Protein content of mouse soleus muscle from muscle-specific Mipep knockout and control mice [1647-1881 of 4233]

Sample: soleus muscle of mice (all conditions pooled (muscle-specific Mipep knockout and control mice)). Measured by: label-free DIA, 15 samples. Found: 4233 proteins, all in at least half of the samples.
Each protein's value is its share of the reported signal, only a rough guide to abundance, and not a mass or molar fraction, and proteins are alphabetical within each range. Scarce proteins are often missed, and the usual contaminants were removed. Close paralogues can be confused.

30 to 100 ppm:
Alyref (THO complex subunit 4); Arpc1a (Actin-related protein 2/3 complex subunit 1A); Chmp1a (Charged multivesicular body protein 1a); Cmpk2 (UMP-CMP kinase 2, mitochondrial); Copb2 (Coatomer subunit beta'); Coq4 (Ubiquinone biosynthesis protein COQ4 homolog, mitochondrial); Coro1b (Coronin-1B); Ctsz (Cathepsin Z).
Dnajb11 (DnaJ homolog subfamily B member 11); Dnm3 (Dynamin-3); Eri3 (ERI1 exoribonuclease 3); Flot2 (Flotillin-2); Gphn (Gephyrin); Itih4 (Inter alpha-trypsin inhibitor, heavy chain 4); Lamtor3 (Ragulator complex protein LAMTOR3); Lman1 (Protein ERGIC-53).
Lnpk (Endoplasmic reticulum junction formation protein lunapark); Npepl1 (Probable aminopeptidase NPEPL1); Nucb1 (Nucleobindin-1); Nudt16 (U8 snoRNA-decapping enzyme); Oxsm (3-oxoacyl-[acyl-carrier-protein] synthase, mitochondrial); Parp1 (Poly [ADP-ribose] polymerase 1); Pnpo (Pyridoxine-5'-phosphate oxidase); Pon3 (Serum paraoxonase/lactonase 3).
Qars1 (Glutamine--tRNA ligase); Rab5b (Ras-related protein Rab-5B); Rbbp9 (Serine hydrolase RBBP9); Srprb (Signal recognition particle receptor subunit beta); Tbcb (Tubulin-folding cofactor B); Timm23 (Mitochondrial import inner membrane translocase subunit Tim23); Tmed2 (Transmembrane emp24 domain-containing protein 2); U2af1 (Splicing factor U2AF 35 kDa subunit).

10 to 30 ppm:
Abhd16a (Phosphatidylserine lipase ABHD16A); Ablim2 (Actin-binding LIM protein 2); Acsf3 (Malonate--CoA ligase ACSF3, mitochondrial); Acss2 (Acetyl-coenzyme A synthetase, cytoplasmic); Actr1b (Beta-centractin); Afm (Afamin); Ago2 (Protein argonaute-2); Agt (Angiotensinogen); Ahsa2 (Activator of 90 kDa heat shock protein ATPase homolog 2); Aimp2 (Aminoacyl tRNA synthase complex-interacting multifunctional protein 2); Aldh1b1 (Aldehyde dehydrogenase X, mitochondrial); Aldh5a1 (Succinate-semialdehyde dehydrogenase, mitochondrial); Alkbh3 (Alpha-ketoglutarate-dependent dioxygenase alkB homolog 3); Amacr (Alpha-methylacyl-CoA racemase); Ampd3 (AMP deaminase 3); Ap2b1 (AP-2 complex subunit beta); Ap3b1 (AP-3 complex subunit beta-1); Api5 (Apoptosis inhibitor 5); Arglu1 (Arginine and glutamate-rich protein 1); Arl3 (ADP-ribosylation factor-like protein 3); Atpaf1 (ATP synthase mitochondrial F1 complex assembly factor 1); Bpnt1 (3'(2'),5'-bisphosphate nucleotidase 1); Cbr2 (Carbonyl reductase [NADPH] 2); Ccdc90b (Coiled-coil domain-containing protein 90B, mitochondrial); Cd93 (Complement component C1q receptor); Cds2 (Phosphatidate cytidylyltransferase 2); Ces1d (Carboxylesterase 1D); Cfb (Complement factor B).
Cfi (Complement factor I); Cirbp (Cold-inducible RNA-binding protein); Cnp (2',3'-cyclic-nucleotide 3'-phosphodiesterase); Cobl (Protein cordon-bleu); Coq10b (Coenzyme Q-binding protein COQ10 homolog B, mitochondrial); Cpne1 (Copine-1); Creld1 (Protein disulfide isomerase Creld1); Ctnna1 (Catenin alpha-1); Cygb (Cytoglobin); Dazap1 (DAZ-associated protein 1); Dhdh (Trans-1,2-dihydrobenzene-1,2-diol dehydrogenase); Dhodh (Dihydroorotate dehydrogenase (quinone), mitochondrial); Dmac2l (ATP synthase subunit s, mitochondrial); Dnajc8 (DnaJ homolog subfamily C member 8); Drg2 (Developmentally-regulated GTP-binding protein 2); E0CYV9 (Uncharacterized protein C4orf54 homolog); Echdc2 (Enoyl-CoA hydratase domain-containing protein 2, mitochondrial); Ecsit (Evolutionarily conserved signaling intermediate in Toll pathway, mitochondrial); Eea1 (Early endosome antigen 1); Eif1 (Eukaryotic translation initiation factor 1); Eif1ax (Eukaryotic translation initiation factor 1A, X-chromosomal); Eif3i (Eukaryotic translation initiation factor 3 subunit I); Eif3m (Eukaryotic translation initiation factor 3 subunit M); Entpd2 (Ectonucleoside triphosphate diphosphohydrolase 2); Farsb (Phenylalanine--tRNA ligase beta subunit); Fbn2 (Fibrillin-2); Fdx1 (Adrenodoxin, mitochondrial); Fetub (Fetuin-B).
Fmo1 (Flavin-containing monooxygenase 1); Fn3k (Fructosamine-3-kinase); Fsd2 (Fibronectin type III and SPRY domain-containing protein 2); Fxn (Frataxin, mitochondrial); G6pdx (Glucose-6-phosphate 1-dehydrogenase X); Gclc (Glutamate--cysteine ligase catalytic subunit); Gfer (FAD-linked sulfhydryl oxidase ALR); Glrx5 (Glutaredoxin-related protein 5, mitochondrial); Gls (Glutaminase kidney isoform, mitochondrial); Gmps (GMP synthase [glutamine-hydrolyzing]); Gorasp2 (Golgi reassembly-stacking protein 2); Hccs (Holocytochrome c-type synthase); Higd1a (HIG1 domain family member 1A, mitochondrial); Hk1 (Hexokinase-1); Hnrnpa0 (Heterogeneous nuclear ribonucleoprotein A0); Hspa12b (Heat shock 70 kDa protein 12B); Hsph1 (Heat shock protein 105 kDa); Huwe1 (E3 ubiquitin-protein ligase HUWE1); Ier3ip1 (Immediate early response 3-interacting protein 1); Inpp1 (Inositol polyphosphate 1-phosphatase); Iqgap1 (Ras GTPase-activating-like protein IQGAP1); Isoc1 (Isochorismatase domain-containing protein 1); Itga6 (Integrin alpha-6); Itih3 (Inter-alpha-trypsin inhibitor heavy chain H3); Khdrbs1 (KH domain-containing, RNA-binding, signal transduction-associated protein 1); Ktn1 (Kinectin); Kyat1 (Kynurenine--oxoglutarate transaminase 1); Ldhd (Probable D-lactate dehydrogenase, mitochondrial).
Lrp1 (Prolow-density lipoprotein receptor-related protein 1); Lrrc20 (Leucine-rich repeat-containing protein 20); Ltbp4 (Latent-transforming growth factor beta-binding protein 4); Maip1 (m-AAA protease-interacting protein 1, mitochondrial); Map1lc3a/Map1lc3b (Microtubule-associated protein 1 light chain 3 alpha); Mat2a (S-adenosylmethionine synthase isoform type-2); Mat2b (Methionine adenosyltransferase 2 subunit beta); Matr3 (Matrin-3); Memo1 (Protein MEMO1); Metap2 (Methionine aminopeptidase 2); Mettl26 (Methyltransferase-like 26); Micu2 (Calcium uptake protein 2, mitochondrial); Mob1b (MOB kinase activator 1B); Mob4 (MOB-like protein phocein); Mrpl30 (Large ribosomal subunit protein uL30m); Mrpl53 (Large ribosomal subunit protein mL53); Mrps15 (Small ribosomal subunit protein uS15m); Mrps16 (Small ribosomal subunit protein bS16m); Mrps17 (Small ribosomal subunit protein uS17m); Mrps26 (Small ribosomal subunit protein mS26); Mrps35 (Small ribosomal subunit protein mS35); Mterf2 (Transcription termination factor 2, mitochondrial); Mtif2 (Translation initiation factor IF-2, mitochondrial); Mustn1 (Musculoskeletal embryonic nuclear protein 1); Myl10 (Myosin regulatory light chain 10); Napg (Gamma-soluble NSF attachment protein); Naprt (Nicotinate phosphoribosyltransferase); Ndrg1 (Protein NDRG1).
Nedd8 (Ubiquitin-like protein NEDD8); Niban2 (Protein Niban 2); Nt5c (5'(3')-deoxyribonucleotidase, cytosolic type); Nudt7 (Peroxisomal coenzyme A diphosphatase NUDT7); Orm2/Orm1 (Alpha-1-acid glycoprotein 2); Osbpl1a (Oxysterol-binding protein-related protein 1); P01631 (Ig kappa chain V-II region 26-10); Parva (Alpha-parvin); Parvb (Beta-parvin); Pcolce (Procollagen C-endopeptidase enhancer 1); Pcyox1 (Prenylcysteine oxidase 1); Pcyt2 (Ethanolamine-phosphate cytidylyltransferase); Pdcl3 (Phosducin-like protein 3); Pfdn1 (Prefoldin subunit 1); Pgrmc1 (Membrane-associated progesterone receptor component 1); Pgrmc2 (Membrane-associated progesterone receptor component 2); Pithd1 (PITH domain-containing protein 1); Pkn1 (Serine/threonine-protein kinase N1); Plaat3 (Phospholipase A and acyltransferase 3); Plin1 (Perilipin-1); Plpp3 (Phospholipid phosphatase 3); Plxnb2 (Plexin-B2); Por (NADPH--cytochrome P450 reductase); Ppm1a (Protein phosphatase 1A); Ppp1r2 (Protein phosphatase inhibitor 2); Ppp2r5a (Serine/threonine-protein phosphatase 2A 56 kDa regulatory subunit alpha isoform); Pptc7 (Protein phosphatase PTC7 homolog); Preb (Guanine nucleotide-exchange factor SEC12).
Prkcsh (Glucosidase 2 subunit beta); Prr33 (Proline-rich protein 33); Psme2 (Proteasome activator complex subunit 2); Ptbp1 (Polypyrimidine tract-binding protein 1); Ptges3l (Putative protein PTGES3L); Ptgr3 (Prostaglandin reductase-3); Ptpn11 (Tyrosine-protein phosphatase non-receptor type 11); Pxn (Paxillin); Rab11fip5 (Rab11 family-interacting protein 5); Rab12 (Ras-related protein Rab-12); Rab21 (Ras-related protein Rab-21); Rad23a (UV excision repair protein RAD23 homolog A); Rap1gds1 (Rap1 GTPase-GDP dissociation stimulator 1); Rbm38 (RNA-binding protein 38); Rbms2 (RNA-binding motif, single-stranded-interacting protein 2); Rexo2 (Oligoribonuclease, mitochondrial); Rraga (Ras-related GTP-binding protein A); Rras (Ras-related protein R-Ras); Rwdd1 (RWD domain-containing protein 1); Sco1 (Protein SCO1 homolog, mitochondrial); Sec13 (Protein SEC13 homolog); Sec23a (Protein transport protein Sec23A); Serhl (Serine hydrolase-like protein); Serpina6 (Corticosteroid-binding globulin); Sgcb (Beta-sarcoglycan); Sirt5 (NAD-dependent protein deacylase sirtuin-5, mitochondrial); Slc25a42 (Mitochondrial coenzyme A transporter SLC25A42); Slc44a2 (Choline transporter-like protein 2).
Smim8 (Small integral membrane protein 8); Sms (Spermine synthase); Snx12 (Sorting nexin-12); Snx5 (Sorting nexin-5); Sod3 (Extracellular superoxide dismutase [Cu-Zn]); Sorbs2 (Sorbin and SH3 domain-containing protein 2); Sord (Sorbitol dehydrogenase); Sqstm1 (Sequestosome-1); Srrt (Serrate RNA effector molecule homolog); Stbd1 (Starch-binding domain-containing protein 1); Strap (Serine-threonine kinase receptor-associated protein); Stx12 (Syntaxin-12); Stx4 (Syntaxin-4); Sun2 (SUN domain-containing protein 2); Tacc2 (Transforming acidic coiled-coil-containing protein 2); Thrap3 (Thyroid hormone receptor-associated protein 3); Timm21 (Mitochondrial import inner membrane translocase subunit Tim21); Timmdc1 (Complex I assembly factor TIMMDC1, mitochondrial); Tmco1 (Calcium load-activated calcium channel); Tmem177 (Transmembrane protein 177); Tmod3 (Tropomodulin-3); Tor1aip1 (Torsin-1A-interacting protein 1); Tpp1 (Tripeptidyl-peptidase 1); Trim28 (Transcription intermediary factor 1-beta); Trnt1 (CCA tRNA nucleotidyltransferase 1, mitochondrial); Tsg101 (Tumor susceptibility gene 101 protein); Ttc38 (Tetratricopeptide repeat protein 38); Uba3 (NEDD8-activating enzyme E1 catalytic subunit).
Ube2b (Ubiquitin-conjugating enzyme E2 B); Ube2g1 (Ubiquitin-conjugating enzyme E2 G1); Ube2i (SUMO-conjugating enzyme UBC9); Uros (Uroporphyrinogen-III synthase); Usp9x (Ubiquitin carboxyl-terminal hydrolase 9X); Vars1 (Valine--tRNA ligase); Zng1 (Zinc-regulated GTPase metalloprotein activator 1).